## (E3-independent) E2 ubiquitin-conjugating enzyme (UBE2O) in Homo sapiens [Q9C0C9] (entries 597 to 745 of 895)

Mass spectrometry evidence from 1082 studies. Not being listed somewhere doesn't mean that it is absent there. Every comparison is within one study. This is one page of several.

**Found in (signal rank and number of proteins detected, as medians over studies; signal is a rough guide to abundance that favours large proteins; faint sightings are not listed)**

- endometrium: no. 2600 of 4000 (1 study)
- CD8+ CAR-T cells: no. 3300 of 6400 (1 study)
- skin organoid epidermis: no. 3500 of 7100 (1 study)
- exocrine pancreas: no. 3200 of 5800 (2 studies)
- leukemic stem/progenitor cells: no. 3700 of 7800 (1 study)
- colorectal tumor: no. 3800 of 8000 (2 studies, 3300 to 4300)
- HCC1937 cells: no. 2700 of 4100 (1 study)
- SU.86.86 cells: no. 3800 of 7900 (1 study)
- liver: no. 3100 of 5300 (6 studies, 2500 to 4900)
- Capan-2 cells: no. 3000 of 4900 (1 study)
- right atrial appendage: no. 2700 of 3900 (1 study)
- heart: no. 2900 of 4400 (1 study)
- endothelial colony forming cells: no. 4000 of 8300 (1 study)
- liver metastasis: no. 3700 of 7000 (1 study)
- iPSC-derived endothelial cells: no. 3600 of 6700 (1 study)
- acute myeloid leukemia cells: no. 2900 of 4300 (1 study)
- Calu-3 cells: no. 3800 of 7400 (2 studies, 3600 to 3900)
- intestinal epithelial cell monolayers: no. 3300 of 5500 (1 study)
- OV231 cells: no. 3800 of 7200 (1 study)
- induced hepatocytes: no. 3400 of 5900 (1 study)
- HFF-1 cells (Homo sapiens with Human betaherpesvirus 5): no. 3200 of 5100 (1 study)
- KURAMOCHI cells: no. 3300 of 5100 (1 study)
- adrenal gland: no. 3900 of 6900 (2 studies, 3700 to 4000)
- LGG275 astrocytoma cells: no. 3400 of 5300 (1 study)
- NCI-H23 cells: no. 3600 of 6100 (2 studies, 2200 to 5000)
- microglia: no. 4000 of 7200 (1 study)
- IMR-90 cells: no. 4000 of 7500 (1 study)
- thoracic aorta: no. 3900 of 6800 (1 study)
- monocyte-derived macrophages: no. 3600 of 5800 (2 studies, 3400 to 3800)
- CaOV3 cells: no. 3500 of 5000 (1 study)
- liver spheroids: no. 3800 of 5900 (1 study)
- exocrine pancreas parenchyma: no. 3900 of 5900 (1 study)
- DKFZ-BT66 cells: no. 3800 of 5700 (1 study)
- astrocytes (Homo sapiens with Severe acute respiratory syndrome coronavirus 2): no. 3900 of 5600 (1 study)
- DKFZ-BT40 cells: no. 3900 of 5600 (1 study)
- PEO1 cells: no. 4100 of 6300 (1 study)
- jejunal mucosa: no. 4300 of 6400 (1 study)
- kidney tubulointerstitium: no. 4600 of 6800 (1 study)

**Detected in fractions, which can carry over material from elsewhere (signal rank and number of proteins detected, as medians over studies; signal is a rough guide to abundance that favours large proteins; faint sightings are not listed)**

- retina, lysis buffer extract: no. 33 of 4400 (1 study)
- red blood cells, membranes: no. 100 of 1100 (1 study)
- HEK293T cells, gel filtration complex fractions: no. 140 of 1500 (1 study)
- Huh7 cells, cytoplasm: no. 300 of 5700 (1 study)
- fibroblasts, cytosol: no. 300 of 6100 (1 study)
- T-47D cells, extracellular vesicles: no. 100 of 690 (1 study)
- fibroblasts, cytosol (Homo sapiens with Murine respirovirus): no. 320 of 5900 (1 study)
- blood plasma, depleted of abundant proteins: no. 320 of 2200 (3 studies, 300 to 480)
- hemodialysis filter membrane eluate, eluate: no. 230 of 1000 (1 study)
- MDA-MB-231 cells, sheddome supernatant: no. 320 of 2100 (1 study)
- HEK293 cells, cytosol: no. 460 of 3500 (1 study)
- blood plasma, extracellular vesicles: no. 320 of 1700 (2 studies, 160 to 490)
- MCF-7 cells, extracellular vesicles: no. 380 of 2000 (1 study)
- HEK293T cells, REEP5-positive ER membrane vesicles: no. 570 of 3700 (1 study)
- HEK293T cells, FUS droplets: no. 530 of 2400 (1 study)
- HCT116 cells, cytoplasm: no. 620 of 3000 (2 studies, 360 to 870)
- K562 cells, NP-40-soluble fraction: no. 850 of 5400 (1 study)
- HEK293 cells, soluble fraction: no. 770 of 4300 (1 study)
- metastatic melanoma tissue, extracellular vesicles: no. 910 of 6000 (1 study)
- NCI-H358 cells in decellularized lung scaffold, extracellular matrix extract (Homo sapiens with Rattus norvegicus): no. 660 of 3000 (1 study)
- HBEC34-KT cells, culture medium: no. 890 of 5000 (1 study)
- neuroblastoma xenograft, plasma membrane: no. 860 of 4500 (1 study)
- iPSC-derived cortical neurons, insoluble fraction: no. 780 of 3200 (1 study)
- white matter, extracellular vesicles: no. 840 of 3500 (1 study)
- LAPC-4 cells, extracellular vesicles: no. 1100 of 5600 (1 study)
- rhabdomyosarcoma cells, membranes: no. 980 of 4500 (1 study)
- angular gyrus, Sarkosyl-soluble fraction: no. 930 of 4000 (1 study)
- naive pluripotent stem cells, chromatin: no. 1100 of 5600 (1 study)
- LNCaP cells, extracellular vesicles: no. 950 of 3800 (1 study)
- spinal cord, synaptoneurosomes: no. 1200 of 5500 (1 study)
- HEK293F cells, cytoplasm: no. 1200 of 5700 (1 study)
- Jurkat cells, extracellular vesicles: no. 1000 of 4100 (2 studies)
- HEK293T cells, microsomes: no. 1400 of 6400 (1 study)
- angular gyrus, sarkosyl-insoluble fraction: no. 1600 of 7500 (1 study)
- cerebral cortex, synaptoneurosomes: no. 1400 of 5400 (1 study)
- fibroblasts, organelles (Homo sapiens with Murine respirovirus): no. 1900 of 6700 (1 study)
- fibroblasts, organelles: no. 2000 of 6700 (1 study)

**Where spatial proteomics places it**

- cytosol: U2OS cells, Flp-In 293 cells, HEK293 cells, SGBS preadipocytes, THP-1 cells, iNeurons, iPSC-CMs, CFBE41o- cells, A549 cells

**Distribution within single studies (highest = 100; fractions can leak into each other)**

- LCC2 cells 100, SK-BR-3 cells 82, HCC1954 cells 74, MCF7 cells 65, down to BT-549 cells 45
- HCC1599 cells 100, MDA-MB-453 cells 97, MDA-MB-468 cells 81, SUM185PE cells 77, down to BT-549 cells 51
- liver sinusoidal endothelial cells 100, hepatic stellate cells 50, Kupffer cells 22, hepatocytes 9
- induced pluripotent stem cells 100, embryoid bodies 72, foreskin fibroblasts 42
- induced pluripotent stem cells 100, HT-29 cells 54, RKO cells 52
- embryonic stem cells 100, embryoid bodies 61, foreskin fibroblasts 55
- Caki-2 cells 100, A-498 cells 82, Caki-1 cells 56, ECRF24 cells 34, down to ACHN cells 31
- Kasumi-1 cells 100, Mono-Mac-6 cells 83, MM6 cells 83, KG-1a cells 76, down to MV4-11 cells 33
- MN-60 cells 100, MOLT-14 cells 98, ALL-SIL cells 91, MOLT-13 cells 87, down to SEM cells 43
- KYSE-270 cells 100, COR-L24 cells 90, TT cells 78, SU.86.86 cells 23
- embryonic stem cells 100, 2102Ep cells 77
- HCT116 cells 100, HEK293T cells 100, U2OS cells 69, RPE1 cells 49
- HLE cells 100, SNU-182 cells 73, HepG2 cells 73, HuH-1 cells 69, down to Hep3B cells 31
- MIA PaCa-2 cells 100, PANC-1 cells 85, Panc 10.05 cells 72, SW1990 cells 58, down to AsPC-1 cells 20
- HLE cells 100, HepG2 cells 72, SNU-182 cells 72, HuH-1 cells 69, down to Hep3B cells 31
- fractions of blood plasma: extracellular vesicles 100
- NIH:OVCAR-3 cells 100, OVSAHO cells 61, JHOC-5 cells 47, A2780 cells 43, down to CaOV3 cells 27
- fractions of neural stem cells: whole 100, cytosol 95, nucleus 23
- fractions of HEK293T cells: REEP5-positive ER membrane vesicles 100, whole 54, microsomes 35

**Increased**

- human 22Rv1 prostate cancer cells vs human RWPE-1 benign prostate epithelial cells; 22Rv1 prostate cancer cells vs benign RWPE-1 cells, both in MEM: 1.7x (n=3)
- blood plasma fractions of elderly patients after depletion of abundant proteins; activated platelet-rich plasma vs platelet-poor plasma: 53x (n=32)
- human C3A hepatocellular carcinoma cells; 3D culture vs 2D culture: 1.5x (n=3)
- human Calu-3 cells; SARS-CoV-2 infection (24 h) vs mock: 1.5x (n=3)
- colon tissue from colorectal cancer patients; colorectal cancer tumor vs adjacent normal tissue: 1.9x (n=45)
- human neural stem cells differentiated in culture for 14 days vs human neural stem cells in culture; 14 days of differentiation (PBS) vs undifferentiated: 1.5x (n=3)
- FACS-sorted erythroid cells from in vitro differentiation of human CD34+ hematopoietic stem and progenitor cells; orthochromatic stage vs polychromatophilic stage: 1.8x (n=4)
- extracellular vesicles from human HEK-293T cells; TSPAN3 overexpression vs CD63 overexpression: 1.9x (n=3)
- lysosomes isolated by Lyso-IP from human K562 CRISPRi cells (total lysosomal extract); ATP6V1E1 knockdown vs non-targeting control: 1.6x (n=3)
- kidney organoids differentiated from human induced pluripotent stem cells; day 34 vs day 22 of differentiation: 1.7x (n=3)
- immortalized human KM155C25 skeletal muscle satellite cells; differentiation day 3 (72 h) vs proliferating myoblasts (day -1): 1.4x (n=3)
- immortalized human KM155C25 skeletal muscle satellite cells; differentiation day 4 (96 h) vs proliferating myoblasts (day -1): 1.5x (n=3)
- liver tissue from patients with hepatocellular carcinoma; hepatocellular carcinoma tumor vs adjacent non-tumor tissue: 2.6x (n=124)
- human MDA-MB-231 breast cancer cells vs human MCF-10A breast epithelial cells; MDA-MB-231 triple-negative breast cancer cells vs non-tumorigenic MCF-10A cells: 3.4x (n=9)
- in vitro polarized macrophages derived from blood monocytes of healthy donors; M1 polarization (LPS + IFN-gamma) vs M2 polarization (IL-4 + IL-13): 3.1x (n=3)
- human PC3 prostate cancer cells vs human RWPE-1 benign prostate epithelial cells; PC3 prostate cancer cells vs benign RWPE-1 cells, both in MEM: 4x (n=3)
- human RPE1 cells arrested in G1 with palbociclib; palbociclib alone (enlarged) vs palbociclib plus Torin1 for 6 days: 1.3x (n=3)
- full-thickness skin biopsies from leg wounds of healthy older adults; 2 days after wounding vs 1 day after wounding: 1.6x (n=14)
- full-thickness skin biopsies from leg wounds of healthy older adults; 7 days after wounding vs 1 day after wounding: 1.3x (n=14)
- tissue-engineered human veins; reconditioning with whole blood vs decellularized: 1.8x (n=15)

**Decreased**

- human ASC/TERT1 adipose-derived mesenchymal stem cells carrying an empty vector; osteogenic induction for 14 days vs growth medium (day 0), mock control cells: 1.7x (n=3)
- human ASC/TERT1 adipose-derived mesenchymal stem cells carrying a control shRNA vector; osteogenic induction for 14 days vs growth medium (day 0), control shRNA cells: 1.7x (n=3)
- cortical neurons differentiated from human induced pluripotent stem cells vs neural progenitor cells differentiated from human induced pluripotent stem cells; neurons vs neural progenitor cells: 3.2x (n=6)
- normal human dermal fibroblasts cultured in vitro; conversion into adipocyte-like cells vs non-converted fibroblasts: 6x (n=6)
- human neocortex-derived neuroepithelial stem cell cultures; 30 days of differentiation vs undifferentiated stem cells: 1.9x (n=3)
- embryoid bodies differentiated from human hi12 iPSCs vs human hi12 induced pluripotent stem cells; embryoid bodies vs iPSCs: 1.4x (n=3)
- embryoid bodies differentiated from human HS980 embryonic stem cells vs human HS980 embryonic stem cells; embryoid body differentiation vs undifferentiated stem cells: 1.6x (n=3)
- esophageal biopsies from humans; Barrett's esophagus vs normal esophagus: 2.1x (n=5)
- human gingival fibroblasts cultured in vitro; HSV-1 infection 36 h vs 0 h: 1.6x (n=3)
- human gingival fibroblasts cultured in vitro; HSV-1 infection 48 h vs 0 h: 1.6x (n=3)
- human HEK293 cells; MRPS27 knockout vs wild type: 2.8x (n=4)
- human induced pluripotent stem cells undergoing hepatogenic differentiation; day 12 of hepatogenic differentiation vs day 0 undifferentiated: 3.7x (n=4)
- human HMC3 microglial cells; narciclasine (24 h) vs DMSO: 1.6x (n=3)
- human imBMEP-A immortalized bone marrow erythroid progenitor cells; day 7 vs day 0 of differentiation: 1.8x (n=8)
- induced hepatocytes differentiated from human iPSCs in culture vs human induced pluripotent stem cells; induced hepatocytes vs iPSCs, both control: 3.4x (n=5)
- H9 human embryonic stem cells differentiating into induced neurons by NGN2 induction; day 2 vs day 0 of neuronal differentiation: 1.3x (n=2)
- H9 human embryonic stem cells differentiating into induced neurons by NGN2 induction; day 4 vs day 0 of neuronal differentiation: 1.7x (n=2)
- H9 human embryonic stem cells differentiating into induced neurons by NGN2 induction; day 6 vs day 0 of neuronal differentiation: 1.7x (n=2)
- H9 human embryonic stem cells differentiating into induced neurons by NGN2 induction; day 8 vs day 0 of neuronal differentiation: 1.7x (n=2); this study has 2 more such comparisons
- human iPSC-derived NGN2-induced glial-free excitatory neurons (igNeurons) differentiated from iPSCs; 9 days of differentiation vs undifferentiated iPSCs: 1.8x (n=3)
- human KOLF2.1J iPSCs differentiated into neurons in culture; day 3 of neuronal differentiation vs undifferentiated iPSCs: 1.7x (n=5)
- human KOLF2.1J iPSCs differentiated into neurons in culture; day 7 of neuronal differentiation vs undifferentiated iPSCs: 1.6x (n=5)
- human KOLF2.1J iPSCs differentiated into neurons in culture; day 28 of neuronal differentiation vs undifferentiated iPSCs: 1.5x (n=5)
- human Ff-I01 iPSCs differentiated into hepatocyte-like cells in 2D culture; day 4 of differentiation vs day 0 iPSCs: 1.5x (n=2)
- human Ff-I01 iPSCs differentiated into hepatocyte-like cells in 2D culture; day 7 of differentiation vs day 0 iPSCs: 2.9x (n=3)
- human Ff-I01 iPSCs differentiated into hepatocyte-like cells in 2D culture; day 9 of differentiation vs day 0 iPSCs: 2.5x (n=3)
- human Ff-I01 iPSCs differentiated into hepatocyte-like cells in 2D culture; day 11 of differentiation vs day 0 iPSCs: 2.7x (n=3); this study has 3 more such comparisons
- human K029A melanoma cells; chronic BRAF-inhibitor resistant vs parental, both DMSO-treated: 1.5x (n=3)
- human K562 cells with SNORD127 gene inactivated; PMA vs untreated, in SNORD127-inactivated cells: 2.2x (n=3)
- human K562 cells with SNORD98 gene inactivated; PMA vs untreated, in SNORD98-inactivated cells: 1.5x (n=4)
- human K562 cells with SNORD91A gene inactivated; PMA vs untreated, in SNORD91A-inactivated cells: 1.8x (n=4)
- human MCF7 breast cancer cells; STARD7 shRNA knockdown vs control shRNA: 1.9x (n=3)
- human MCF7 breast cancer cells; long-term estrogen-deprived (LTED) cells in their own estrogen-free medium vs parental cells in normal medium: 1.6x (n=3)
- human MCF7 breast cancer cells; long-term estrogen deprivation vs parental regular medium: 1.8x (n=3)